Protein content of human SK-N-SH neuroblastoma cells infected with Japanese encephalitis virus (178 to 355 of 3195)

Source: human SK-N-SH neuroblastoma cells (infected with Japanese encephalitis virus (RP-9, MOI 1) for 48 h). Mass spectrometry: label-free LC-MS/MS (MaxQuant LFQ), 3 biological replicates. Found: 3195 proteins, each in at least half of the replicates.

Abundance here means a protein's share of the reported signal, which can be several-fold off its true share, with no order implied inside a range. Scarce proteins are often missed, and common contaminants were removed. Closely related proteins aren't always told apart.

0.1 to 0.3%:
- ACLY, ATP-citrate synthase
- ANXA6, Annexin A6
- GDI2, Rab GDP dissociation inhibitor beta
- PRKDC, DNA-dependent protein kinase catalytic subunit
- S100A11, Protein S100-A11
- TMSB10, Thymosin beta-10
- VDAC2, Non-selective voltage-gated ion channel VDAC2
- WDR1, WD repeat-containing protein 1

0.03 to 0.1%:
- ACAT1, Acetyl-CoA acetyltransferase, mitochondrial
- ACTR3, Actin-related protein 3
- AHCY, Adenosylhomocysteinase
- AKR1B1, Aldo-keto reductase family 1 member B1
- ALCAM, CD166 antigen
- ANP32A, Acidic leucine-rich nuclear phosphoprotein 32 family member A
- ANXA1, Annexin A1
- ARPC2, Actin-related protein 2/3 complex subunit 2
- ARSB, Arylsulfatase B
- ATIC, Bifunctional purine biosynthesis protein ATIC
- BCLAF1, Bcl-2-associated transcription factor 1
- C1QBP, Complement component 1 Q subcomponent-binding protein, mitochondrial
- CACYBP, Calcyclin-binding protein
- CAND1, Cullin-associated NEDD8-dissociated protein 1
- CANX, Calnexin
- CAPZA1, F-actin-capping protein subunit alpha-1
- CCAR2, Cell cycle and apoptosis regulator protein 2
- CCT7, T-complex protein 1 subunit eta
- CKB, Creatine kinase B-type
- CLIC1, Chloride intracellular channel protein 1
- CLIC4, Chloride intracellular channel protein 4
- CLINT1, Clathrin interactor 1
- CORO1C, Coronin-1C
- CS, Citrate synthase, mitochondrial
- CSRP1, Cysteine and glycine-rich protein 1
- CTSB, Cathepsin B
- CTSD, Cathepsin D
- CTTN, Src substrate cortactin
- CYCS, Cytochrome c
- DARS1, Aspartate--tRNA ligase, cytoplasmic
- DDB1, DNA damage-binding protein 1
- DDX21, Nucleolar RNA helicase 2
- DDX3X/DDX3Y, ATP-dependent RNA helicase DDX3X
- DLD, Dihydrolipoyl dehydrogenase, mitochondrial
- DPYSL3, Dihydropyrimidinase-related protein 3
- EEF1B2, Elongation factor 1-beta
- EEF1D, Elongation factor 1-delta
- EFTUD2, 116 kDa U5 small nuclear ribonucleoprotein component
- EIF3A, Eukaryotic translation initiation factor 3 subunit A
- EIF4A3, Eukaryotic initiation factor 4A-III
- ELAVL1, ELAV-like protein 1
- ERH, Enhancer of rudimentary homolog
- FKBP4, Peptidyl-prolyl cis-trans isomerase FKBP4
- FUBP1, Far upstream element-binding protein 1
- FUS, RNA-binding protein FUS
- GLS, Glutaminase kidney isoform, mitochondrial
- GNAI2, Guanine nucleotide-binding protein G(i) subunit alpha-2
- GPI, Glucose-6-phosphate isomerase
- H1-4, Histone H1.4
- H2AZ2/H2AZ1, Histone H2A.V
- HADHA, Trifunctional enzyme subunit alpha, mitochondrial
- HADHB, Trifunctional enzyme subunit beta, mitochondrial
- HDGF, Hepatoma-derived growth factor
- HK1, Hexokinase-1
- HMGB2, High mobility group protein B2
- HNRNPA0, Heterogeneous nuclear ribonucleoprotein A0
- HNRNPF, Heterogeneous nuclear ribonucleoprotein F
- HNRNPH3, Heterogeneous nuclear ribonucleoprotein H3
- HNRNPR, Heterogeneous nuclear ribonucleoprotein R
- HNRNPUL2, Heterogeneous nuclear ribonucleoprotein U-like protein 2
- HSD17B10, 3-hydroxyacyl-CoA dehydrogenase type-2
- HSD17B4, Peroxisomal multifunctional enzyme type 2
- HSPA4, Heat shock 70 kDa protein 4
- HSPH1, Heat shock protein 105 kDa
- HYOU1, Hypoxia up-regulated protein 1
- IDH2, Isocitrate dehydrogenase [NADP], mitochondrial
- ILF2, Interleukin enhancer-binding factor 2
- IMPDH2, Inosine-5'-monophosphate dehydrogenase 2
- INA, Alpha-internexin
- IPO5, Importin-5
- IQGAP1, Ras GTPase-activating-like protein IQGAP1
- KHSRP, Far upstream element-binding protein 2
- LASP1, LIM and SH3 domain protein 1
- LRRC59, Leucine-rich repeat-containing protein 59
- MACROH2A1, Core histone macro-H2A.1
- MAP4, Microtubule-associated protein 4
- MIF, Macrophage migration inhibitory factor
- MTHFD1, C-1-tetrahydrofolate synthase, cytoplasmic
- MYL12A/MYL12B/MYL9, Myosin regulatory light chain 12A
- MYL6B, Myosin light chain 6B
- MYO1C, Unconventional myosin-Ic
- NASP, Nuclear autoantigenic sperm protein
- NUMA1, Nuclear mitotic apparatus protein 1
- PA2G4, Proliferation-associated protein 2G4
- PAICS, Bifunctional phosphoribosylaminoimidazole carboxylase/phosphoribosylaminoimidazole succinocarboxamide synthetase
- PARK7, Parkinson disease protein 7
- PARP1, Poly [ADP-ribose] polymerase 1
- PCBP1, Poly(rC)-binding protein 1
- PDCD6IP, Programmed cell death 6-interacting protein
- PEBP1, Phosphatidylethanolamine-binding protein 1
- PLIN3, Perilipin-3
- PPP1CA, Serine/threonine-protein phosphatase PP1-alpha catalytic subunit
- PPP2R1A, Serine/threonine-protein phosphatase 2A 65 kDa regulatory subunit A alpha isoform
- PRDX4, Peroxiredoxin-4
- PRDX5, Peroxiredoxin-5, mitochondrial
- PRMT1, Protein arginine N-methyltransferase 1
- PRPF8, Pre-mRNA-processing-splicing factor 8
- PSMD2, 26S proteasome non-ATPase regulatory subunit 2
- PTGES3, Prostaglandin E synthase 3
- RANBP1, Ran-specific GTPase-activating protein
- RANBP2, E3 SUMO-protein ligase RanBP2
- RARS1, Arginine--tRNA ligase, cytoplasmic
- RBBP4, Histone-binding protein RBBP4
- RBM14, RNA-binding protein 14
- RNH1, Ribonuclease inhibitor
- RPL10A, Large ribosomal subunit protein uL1
- RPL11, Large ribosomal subunit protein uL5
- RPL12, Large ribosomal subunit protein uL11
- RPL13A, Large ribosomal subunit protein uL13
- RPL14, Large ribosomal subunit protein eL14
- RPL15, Large ribosomal subunit protein eL15
- RPL18A, Large ribosomal subunit protein eL20
- RPL19, Large ribosomal subunit protein eL19
- RPL21, Large ribosomal subunit protein eL21
- RPL23, Large ribosomal subunit protein uL14
- RPL23A, Large ribosomal subunit protein uL23
- RPL26, Large ribosomal subunit protein uL24
- RPL27, Large ribosomal subunit protein eL27
- RPL27A, Large ribosomal subunit protein uL15
- RPL28, Large ribosomal subunit protein eL28
- RPL30, Large ribosomal subunit protein eL30
- RPL31, Large ribosomal subunit protein eL31
- RPL32, Large ribosomal subunit protein eL32
- RPL34, Large ribosomal subunit protein eL34
- RPL36, Large ribosomal subunit protein eL36
- RPL9, Large ribosomal subunit protein uL6
- RPLP1, Large ribosomal subunit protein P1
- RPN1, Dolichyl-diphosphooligosaccharide--protein glycosyltransferase subunit 1
- RPS13, Small ribosomal subunit protein uS15
- RPS14, Small ribosomal subunit protein uS11
- RPS16, Small ribosomal subunit protein uS9
- RPS19, Small ribosomal subunit protein eS19
- RPS20, Small ribosomal subunit protein uS10
- RPS25, Small ribosomal subunit protein eS25
- RPS26/RPS26P11, Small ribosomal subunit protein eS26
- RPS7, Small ribosomal subunit protein eS7
- RSL1D1, Ribosomal L1 domain-containing protein 1
- RUVBL1, RuvB-like 1
- RUVBL2, RuvB-like 2
- S100A10, Protein S100-A10
- S100A6, Protein S100-A6
- SEPTIN11, Septin-11
- SEPTIN2, Septin-2
- SEPTIN7, Septin-7
- SEPTIN9, Septin-9
- SET, Protein SET
- SF3A1, Splicing factor 3A subunit 1
- SF3B2, Splicing factor 3B subunit 2
- SF3B3, Splicing factor 3B subunit 3
- SHMT2, Serine hydroxymethyltransferase, mitochondrial
- SNRNP200, U5 small nuclear ribonucleoprotein 200 kDa helicase
- SNRPD2, Small nuclear ribonucleoprotein Sm D2
- SOD1, Superoxide dismutase [Cu-Zn]
- SRSF1, Serine/arginine-rich splicing factor 1
- SRSF3, Serine/arginine-rich splicing factor 3
- SRSF7, Serine/arginine-rich splicing factor 7
- SSB, Lupus La protein
- SSRP1, FACT complex subunit SSRP1
- SUPT16H, FACT complex subunit SPT16
- TNC, Tenascin
- TPD52L2, Tumor protein D54
- TPR, Nucleoprotein TPR
- TPT1, Translationally-controlled tumor protein
- TUBB4A, Tubulin beta-4A chain
- TUBB8, Tubulin beta-8 chain
- UGGT1, UDP-glucose:glycoprotein glucosyltransferase 1
- UQCRC2, Cytochrome b-c1 complex subunit 2, mitochondrial
- XRCC6, X-ray repair cross-complementing protein 6
- YWHAB, 14-3-3 protein beta/alpha
- YWHAQ, 14-3-3 protein theta